== TPI1 (Triosephosphate isomerase) in Macaca fascicularis ==

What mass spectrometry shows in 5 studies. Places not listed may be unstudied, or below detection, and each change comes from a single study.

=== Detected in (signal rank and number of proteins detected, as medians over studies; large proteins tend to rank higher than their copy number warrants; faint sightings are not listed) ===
- sperm; no. 16 of 1500 (1 study)
- cerebral cortex; no. 34 of 5300 (1 study)
- spinal cord; no. 36 of 5200 (1 study)
- liver; no. 180 of 4300 (1 study)
- cerebrospinal fluid; no. 160 of 640 (1 study)

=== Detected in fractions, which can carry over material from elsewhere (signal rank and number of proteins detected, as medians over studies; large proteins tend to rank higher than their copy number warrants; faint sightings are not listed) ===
- cerebral cortex, synaptosomes; no. 15 of 7900 (1 study)